== SPBC1683.01 (Putative inorganic phosphate transporter C1683.01) in Schizosaccharomyces pombe [Q9P6J9] ==

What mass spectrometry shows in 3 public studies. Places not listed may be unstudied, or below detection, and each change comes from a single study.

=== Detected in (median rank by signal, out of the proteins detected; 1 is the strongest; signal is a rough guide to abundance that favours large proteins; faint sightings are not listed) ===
  cultured cells  rank 1900 of 3600 (1 study)

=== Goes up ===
  phosphate-free medium for 4 h vs before starvation, in Schizosaccharomyces pombe whole-cell lysates: 4.2×
  phosphate-free medium for 8 h vs before starvation, in Schizosaccharomyces pombe whole-cell lysates: 10×
  phosphate-free medium for 12 h vs before starvation, in Schizosaccharomyces pombe whole-cell lysates: 14×
  phosphate-free medium for 24 h vs before starvation, in Schizosaccharomyces pombe whole-cell lysates: 20×
  phosphate starvation for 12 h vs phosphate-replete medium, in culture medium of Schizosaccharomyces pombe cells grown in defined synthetic medium for 12 h: 7.4× (n=3)